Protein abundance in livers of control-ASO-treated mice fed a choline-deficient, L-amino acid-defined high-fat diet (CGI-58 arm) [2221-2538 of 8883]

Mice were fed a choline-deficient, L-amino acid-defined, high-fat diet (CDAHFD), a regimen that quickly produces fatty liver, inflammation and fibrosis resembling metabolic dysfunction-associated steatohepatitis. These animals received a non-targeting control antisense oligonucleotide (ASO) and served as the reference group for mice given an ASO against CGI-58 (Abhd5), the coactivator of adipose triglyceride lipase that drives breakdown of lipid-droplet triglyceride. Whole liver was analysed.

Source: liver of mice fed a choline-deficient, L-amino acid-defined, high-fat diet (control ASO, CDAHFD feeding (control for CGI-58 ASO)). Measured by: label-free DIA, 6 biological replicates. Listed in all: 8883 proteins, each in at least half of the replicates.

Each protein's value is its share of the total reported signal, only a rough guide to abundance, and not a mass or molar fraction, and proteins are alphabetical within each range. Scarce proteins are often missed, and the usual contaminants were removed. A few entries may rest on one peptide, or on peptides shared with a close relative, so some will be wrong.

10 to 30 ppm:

| symbol | protein |
| --- | --- |
| Abcb10 | ATP-binding cassette sub-family B member 10, mitochondrial |
| Abcc3 | ATP-binding cassette sub-family C member 3 |
| Abcf2 | ATP-binding cassette sub-family F member 2 |
| Abcf3 | ATP-binding cassette sub-family F member 3 |
| Abhd12 | Lysophosphatidylserine lipase ABHD12 |
| Abi2/Abi1 | Abl interactor 2 |
| Abraxas2 | BRISC complex subunit Abraxas 2 |
| Acacb | Acetyl-CoA carboxylase 2 |
| Acmsd | 2-amino-3-carboxymuconate-6-semialdehyde decarboxylase |
| Acot2 | Acyl-coenzyme A thioesterase 2, mitochondrial |
| Acot9 | Acyl-coenzyme A thioesterase 9, mitochondrial |
| Acp2 | Lysosomal acid phosphatase |
| Add1 | Alpha-adducin |
| Add3 | Gamma-adducin |
| Afmid | Kynurenine formamidase |
| Agfg2 | Arf-GAP domain and FG repeat-containing protein 2 |
| Agk | Acylglycerol kinase, mitochondrial |
| Aifm2 | Ferroptosis suppressor protein 1 |
| Aip | AH receptor-interacting protein |
| Akt2 | RAC-beta serine/threonine-protein kinase |
| Anxa3 | Annexin A3 |
| Ap3d1 | AP-3 complex subunit delta-1 |
| Apol9b | Apolipoprotein L 9b |
| Appl1 | DCC-interacting protein 13-alpha |
| Araf | Serine/threonine-protein kinase A-Raf |
| Arap1 | Arf-GAP with Rho-GAP domain, ANK repeat and PH domain-containing protein 1 |
| Arhgdib | Rho GDP-dissociation inhibitor 2 |
| Arhgef7 | Rho guanine nucleotide exchange factor 7 |
| Arl3 | ADP-ribosylation factor-like protein 3 |
| Arl6ip5 | PRA1 family protein 3 |
| Atp6v1c1 | V-type proton ATPase subunit C 1 |
| Atp6v1e1 | V-type proton ATPase subunit E 1 |
| Atpaf2 | ATP synthase mitochondrial F1 complex assembly factor 2 |
| Atxn10 | Ataxin-10 |
| Aup1 | Lipid droplet-regulating VLDL assembly factor AUP1 |
| Bag6 | Large proline-rich protein BAG6 |
| Basp1 | Brain acid soluble protein 1 |
| Bccip | BRCA2 and CDKN1A-interacting protein |
| Bclaf1 | Bcl-2-associated transcription factor 1 |
| Bin1 | Myc box-dependent-interacting protein 1 |
| Bnip1 | Vesicle transport protein SEC20 |
| Bola1 | BolA-like protein 1 |
| C6 | Complement component C6 |
| C9 | Complement component C9 |
| Cad | Multifunctional protein CAD |
| Cask | Peripheral plasma membrane protein CASK |
| Cast | Calpastatin |
| Cbx3 | Chromobox protein homolog 3 |
| Ccar1 | Cell division cycle and apoptosis regulator protein 1 |
| Ccdc22 | Coiled-coil domain-containing protein 22 |
| Cd2ap | CD2-associated protein |
| Cdc34/Ube2r2 | Ubiquitin-conjugating enzyme E2 R1 |
| Cdc5l | Cell division cycle 5-like protein |
| Cgn | Cingulin |
| Chd4 | Chromodomain-helicase-DNA-binding protein 4 |
| Cideb | Lipid transferase CIDEB |
| Clpb | Mitochondrial disaggregase |
| Commd3 | COMM domain-containing protein 3 |
| Coq3 | Ubiquinone biosynthesis O-methyltransferase, mitochondrial |
| Coro7 | Coronin-7 |
| Cpn1 | Carboxypeptidase N catalytic chain |
| Cpn2 | Carboxypeptidase N subunit 2 |
| Crat | Carnitine O-acetyltransferase |
| Crk | Adapter molecule crk |
| Cryl1 | Lambda-crystallin homolog |
| Cryzl1 | Quinone oxidoreductase-like protein 1 |
| Cryzl2 | Quinone oxidoreductase-like protein 2 |
| Csrp3 | Cysteine and glycine-rich protein 3 |
| Cul4a/Cul4b | Cullin-4A |
| Cyba | Cytochrome b-245 light chain |
| Cyfip1 | Cytoplasmic FMR1-interacting protein 1 |
| Cyp4f13 | Cytochrome P450 CYP4F13 |
| Cyp4f15 | Cytochrome P450 CYP4F15 |
| Cyp7a1 | Cytochrome P450 7A1 |
| Dag1 | Dystroglycan 1 |
| Dctn1 | Dynactin subunit 1 |
| Ddx19a | ATP-dependent RNA helicase DDX19A |
| Ddx42 | ATP-dependent RNA helicase DDX42 |
| Derl2 | Derlin-2 |
| Dis3l2 | DIS3-like exonuclease 2 |
| Drap1 | Dr1-associated corepressor |
| Drg2 | Developmentally-regulated GTP-binding protein 2 |
| Dsp | Desmoplakin |
| Dtymk | Thymidylate kinase |
| Dync1li2 | Cytoplasmic dynein 1 light intermediate chain 2 |
| Dynlrb1 | Dynein light chain roadblock-type 1 |
| Ece1 | Endothelin-converting enzyme 1 |
| Ecsit | Evolutionarily conserved signaling intermediate in Toll pathway, mitochondrial |
| Efl1 | Elongation factor-like GTPase 1 |
| Ehd4 | EH domain-containing protein 4 |
| Eif2b3 | Eukaryotic translation initiation factor 2B, subunit 3 |
| Eif4g3 | Eukaryotic translation initiation factor 4 gamma 3 |
| Eipr1 | EARP and GARP complex-interacting protein 1 |
| Emc8 | ER membrane protein complex subunit 8 |
| Ensa/Arpp19 | Alpha-endosulfine |
| Esrp2 | Epithelial splicing regulatory protein 2 |
| Esyt1 | Extended synaptotagmin-1 |
| Etfrf1 | Electron transfer flavoprotein regulatory factor 1 |
| F11r | Junctional adhesion molecule A |
| F13a1 | Coagulation factor XIII A chain |
| Fam114a1 | Protein Noxp20 |
| Fam234a | Protein FAM234A |
| Fam3c | Protein FAM3C |
| Fam98b | Protein FAM98B |
| Fam98c | Family with sequence similarity 98, member C |
| Fbxo22 | F-box only protein 22 |
| Flii | Protein flightless-1 homolog |
| Flot1 | Flotillin-1 |
| Flot2 | Flotillin-2 |
| Fth1 | Ferritin heavy chain |
| Gadd45gip1 | Large ribosomal subunit protein mL64 |
| Gapvd1 | GTPase-activating protein and VPS9 domain-containing protein 1 |
| Gas2 | Growth arrest-specific protein 2 |
| Gbp2 | Guanylate-binding protein 2 |
| Gga1 | ADP-ribosylation factor-binding protein GGA1 |
| Gid8 | Glucose-induced degradation protein 8 homolog |
| Gm4756 | Predicted gene 4756 |
| Gm4951 | Interferon-gamma-inducible GTPase Ifgga2 protein |
| Grb14 | Growth factor receptor-bound protein 14 |
| Grb2 | Growth factor receptor-bound protein 2 |
| Grn | Progranulin |
| Hacd2 | Very-long-chain (3R)-3-hydroxyacyl-CoA dehydratase 2 |
| Hdhd2 | Haloacid dehalogenase-like hydrolase domain-containing protein 2 |
| Hgs | Hepatocyte growth factor-regulated tyrosine kinase substrate |
| Hgsnat | Heparan-alpha-glucosaminide N-acetyltransferase |
| Hk1 | Hexokinase-1 |
| Hnrnpdl | Heterogeneous nuclear ribonucleoprotein D-like |
| Hnrnpul1 | Heterogeneous nuclear ribonucleoprotein U-like protein 1 |
| Huwe1 | E3 ubiquitin-protein ligase HUWE1 |
| Ifit1 | Antiviral innate immune response effector IFIT1 |
| Igf2r | Cation-independent mannose-6-phosphate receptor |
| Igfbp4 | Insulin-like growth factor-binding protein 4 |
| Ighv1-31 | Immunoglobulin heavy variable 1-31 |
| Igkv1-110 | Immunoglobulin kappa variable 1-110 |
| Il1rap | Interleukin-1 receptor accessory protein |
| Inpp1 | Inositol polyphosphate 1-phosphatase |
| Ist1 | IST1 homolog |
| Itga5 | Integrin alpha-5 |
| Itsn1 | Intersectin-1 |
| Kif5b/Kif5a/Kif5c | Kinesin-1 heavy chain |
| Kpna3 | Importin subunit alpha-4 |
| L3hypdh | Trans-L-3-hydroxyproline dehydratase |
| Lamtor1 | Ragulator complex protein LAMTOR1 |
| Lamtor3 | Ragulator complex protein LAMTOR3 |
| Lars2 | Probable leucine--tRNA ligase, mitochondrial |
| Lcat | Phosphatidylcholine-sterol acyltransferase |
| Lclat1 | Lysocardiolipin acyltransferase 1 |
| Lin7c | Protein lin-7 homolog C |
| Lrrc57 | Leucine-rich repeat-containing protein 57 |
| Lrrfip1 | Leucine-rich repeat flightless-interacting protein 1 |
| Lsp1 | Lymphocyte-specific protein 1 |
| Lss | Lanosterol synthase |
| Ltf | Lactotransferrin |
| Lyrm4 | LYR motif-containing protein 4 |
| Lyve1 | Lymphatic vessel endothelial hyaluronic acid receptor 1 |
| Maip1 | m-AAA protease-interacting protein 1, mitochondrial |
| Man1a2 | Mannosyl-oligosaccharide 1,2-alpha-mannosidase IB |
| Map2k1 | Dual specificity mitogen-activated protein kinase kinase 1 |
| Map2k4 | Dual specificity mitogen-activated protein kinase kinase 4 |
| Mcu | Calcium uniporter protein, mitochondrial |
| Mecp2 | Methyl-CpG-binding protein 2 |
| Metap2 | Methionine aminopeptidase 2 |
| Mgme1 | Mitochondrial genome maintenance exonuclease 1 |
| Miga2 | Mitoguardin 2 |
| Mmaa | Methylmalonic aciduria type A homolog, mitochondrial |
| Mocos | Molybdenum cofactor sulfurase |
| Mocs1 | Molybdenum cofactor biosynthesis protein 1 |
| Mov10 | Putative helicase MOV-10 |
| Mpdu1 | Mannose-P-dolichol utilization defect 1 protein |
| Mpo | Myeloperoxidase |
| Mrpl13 | Large ribosomal subunit protein uL13m |
| Mrpl2 | Large ribosomal subunit protein uL2m |
| Mrpl34 | Large ribosomal subunit protein bL34m |
| Mrpl37 | Large ribosomal subunit protein mL37 |
| Mrpl50 | Large ribosomal subunit protein mL50 |
| Mrps26 | Small ribosomal subunit protein mS26 |
| Mrps30 | Large ribosomal subunit protein mL65 |
| Mrps7 | Small ribosomal subunit protein uS7m |
| Mrps9 | Small ribosomal subunit protein uS9m |
| Msmo1 | Methylsterol monooxygenase 1 |
| Mtch1 | Mitochondrial carrier homolog 1 |
| Mtor | Serine/threonine-protein kinase mTOR |
| Mylk | Myosin light chain kinase, smooth muscle |
| Myo6 | Unconventional myosin-VI |
| Myorg | Myogenesis-regulating glycosidase |
| Naa50 | N-alpha-acetyltransferase 50 |
| Nae1 | NEDD8-activating enzyme E1 regulatory subunit |
| Ndufa1 | NADH dehydrogenase [ubiquinone] 1 alpha subcomplex subunit 1 |
| Ndufc2 | NADH dehydrogenase [ubiquinone] 1 subunit C2 |
| Ndufs5 | NADH dehydrogenase [ubiquinone] iron-sulfur protein 5 |
| Necap1 | Adaptin ear-binding coat-associated protein 1 |
| Nploc4 | Nuclear protein localization protein 4 homolog |
| Nsun2 | RNA cytosine C(5)-methyltransferase NSUN2 |
| Nt5c3a | Cytosolic 5'-nucleotidase 3A |
| Nudt2 | Bis(5'-nucleosyl)-tetraphosphatase [asymmetrical] |
| Nudt21 | Cleavage and polyadenylation specificity factor subunit 5 |
| Numbl | Numb-like protein |
| Ociad2 | OCIA domain-containing protein 2 |
| Ogt | UDP-N-acetylglucosamine--peptide N-acetylglucosaminyltransferase 110 kDa subunit |
| Oxsr1 | Serine/threonine-protein kinase OSR1 |
| Palmd | Palmdelphin |
| Parp1 | Poly [ADP-ribose] polymerase 1 |
| Pdcd10 | Programmed cell death protein 10 |
| Pef1 | Peflin |
| Pemt | Phosphatidylethanolamine N-methyltransferase |
| Pex1 | Peroxisomal ATPase PEX1 |
| Pex3 | Peroxisomal biogenesis factor 3 |
| Pex5 | Peroxisomal targeting signal 1 receptor |
| Pfdn1 | Prefoldin subunit 1 |
| Pgam5 | Serine/threonine-protein phosphatase PGAM5, mitochondrial |
| Phf5a | PHD finger-like domain-containing protein 5A |
| Pi4ka | Phosphatidylinositol 4-kinase alpha |
| Pin1 | Peptidyl-prolyl cis-trans isomerase NIMA-interacting 1 |
| Pml | Protein PML |
| Ppfibp2/Ppfibp1 | Liprin-beta-2 |
| Ppip5k2 | Inositol hexakisphosphate and diphosphoinositol-pentakisphosphate kinase 2 |
| Ppox | Protoporphyrinogen oxidase |
| Ppp3cb/Ppp3ca/Ppp3cc | Serine/threonine-protein phosphatase 2B catalytic subunit beta isoform |
| Ppt1 | Palmitoyl-protein thioesterase 1 |
| Prkag1 | 5'-AMP-activated protein kinase subunit gamma-1 |
| Prpf4 | U4/U6 small nuclear ribonucleoprotein Prp4 |
| Prpf6 | Pre-mRNA-processing factor 6 |
| Prss48/Tpsab1/Prss29/… | Serine protease 48 |
| Psme3 | Proteasome activator complex subunit 3 |
| Ptges2 | Prostaglandin E synthase 2 |
| Ptpmt1 | Phosphatidylglycerophosphatase and protein-tyrosine phosphatase 1 |
| Pts | 6-pyruvoyl tetrahydrobiopterin synthase |
| Puf60 | Poly(U)-binding-splicing factor PUF60 |
| Q5EBG8 | Uncharacterized protein C1orf50 homolog |
| Q8VE95 | UPF0598 protein C8orf82 homolog |
| Rabggta | Geranylgeranyl transferase type-2 subunit alpha |
| Rai14 | Ankycorbin |
| Rarres2 | Retinoic acid receptor responder protein 2 |
| Rbm25 | RNA-binding protein 25 |
| Rbms1 | RNA-binding motif, single-stranded-interacting protein 1 |
| Rbpms | RNA-binding protein with multiple splicing |
| Rcc2 | Protein RCC2 |
| Rhot1 | Mitochondrial Rho GTPase 1 |
| Rtn3 | Reticulon-3 |
| Rwdd1 | RWD domain-containing protein 1 |
| Sae1 | SUMO-activating enzyme subunit 1 |
| Sart3 | Spliceosome associated factor 3, U4/U6 recycling protein |
| Scyl2 | SCY1-like protein 2 |
| Sec16b | Protein transport protein Sec16B |
| Sel1l | Protein sel-1 homolog 1 |
| Sepsecs | O-phosphoseryl-tRNA(Sec) selenium transferase |
| Serpina10 | Protein Z-dependent protease inhibitor |
| Serpinb9g | NK21B |
| Serpine2 | Glia-derived nexin |
| Setd3 | Actin-histidine N-methyltransferase |
| Sf3a2 | Splicing factor 3A subunit 2 |
| Sh3bgrl2 | SH3 domain-binding glutamic acid-rich-like protein 2 |
| Sh3gl2/Sh3gl1 | Endophilin-A1 |
| Shfl | Shiftless antiviral inhibitor of ribosomal frameshifting protein homolog |
| Shtn1 | Shootin-1 |
| Sirt5 | NAD-dependent protein deacylase sirtuin-5, mitochondrial |
| Slc25a23 | Mitochondrial adenyl nucleotide antiporter SLC25A23 |
| Slc25a25 | Mitochondrial adenyl nucleotide antiporter SLC25A25 |
| Slc6a12 | Sodium- and chloride-dependent betaine transporter |
| Slmap | Sarcolemmal membrane-associated protein |
| Smc1a | Structural maintenance of chromosomes protein 1A |
| Snf8 | Vacuolar-sorting protein SNF8 |
| Snrpb2 | U2 small nuclear ribonucleoprotein B'' |
| Sntb2 | Beta-2-syntrophin |
| Son | Protein SON |
| Sorbs1 | Sorbin and SH3 domain-containing protein 1 |
| Sptb | Spectrin beta chain, erythrocytic |
| Sqle | Squalene monooxygenase |
| Srr | Serine racemase |
| Srsf9 | Serine/arginine-rich splicing factor 9 |
| Stab1 | Stabilin-1 |
| Stab2 | Stabilin-2 |
| Stat5b/Stat5a | Signal transducer and activator of transcription 5B |
| Stau1 | Double-stranded RNA-binding protein Staufen homolog 1 |
| Steap3 | Metalloreductase STEAP3 |
| Stk38 | Serine/threonine-protein kinase 38 |
| Synj1 | Synaptojanin-1 |
| Taok3 | Serine/threonine-protein kinase TAO3 |
| Tcirg1 | V-type proton ATPase subunit a |
| Tfr2 | Transferrin receptor protein 2 |
| Tfrc | Transferrin receptor protein 1 |
| Thop1 | Thimet oligopeptidase |
| Thtpa | Thiamine-triphosphatase |
| Thumpd1 | THUMP domain-containing protein 1 |
| Timm9 | Mitochondrial import inner membrane translocase subunit Tim9 |
| Tln2 | Talin-2 |
| Tmem120a | Transmembrane protein 120A |
| Tmem14c | Transmembrane protein 14C |
| Tmem205 | Transmembrane protein 205 |
| Tnks1bp1 | 182 kDa tankyrase-1-binding protein |
| Tns2 | Tensin-2 |
| Tom1 | Target of Myb1 membrane trafficking protein |
| Tpd52 | Tumor protein D52 |
| Tpm3-rs7 | Tropomyosin 3, related sequence 7 |
| Trabd | TraB domain-containing protein |
| Tspan9 | Tetraspanin-9 |
| Txndc15 | Thioredoxin domain-containing protein 15 |
| Uba2 | SUMO-activating enzyme subunit 2 |
| Uba3 | NEDD8-activating enzyme E1 catalytic subunit |
| Ube2b | Ubiquitin-conjugating enzyme E2 B |
| Ube4a | Ubiquitin conjugation factor E4 A |
| Ubfd1 | Ubiquitin domain-containing protein UBFD1 |
| Upp1 | Uridine phosphorylase 1 |
| Uros | Uroporphyrinogen-III synthase |
| Usp10 | Ubiquitin carboxyl-terminal hydrolase 10 |
| Usp47 | Ubiquitin carboxyl-terminal hydrolase 47 |
| Vbp1 | Prefoldin subunit 3 |
| Vps28 | Vacuolar protein sorting-associated protein 28 homolog |
| Vps36 | Vacuolar protein-sorting-associated protein 36 |
| Wasf2 | Actin-binding protein WASF2 |
| Xpnpep3 | Xaa-Pro aminopeptidase 3 |
| Xpo7 | Exportin-7 |
| Xrcc5 | X-ray repair cross-complementing protein 5 |
| Yes1/Fyn/Src | Tyrosine-protein kinase Yes |
| Zc3h15 | Zinc finger CCCH domain-containing protein 15 |
| Zfyve1 | Zinc finger FYVE domain-containing protein 1 |
| Zmpste24 | CAAX prenyl protease 1 homolog |
| Zyx | Zyxin |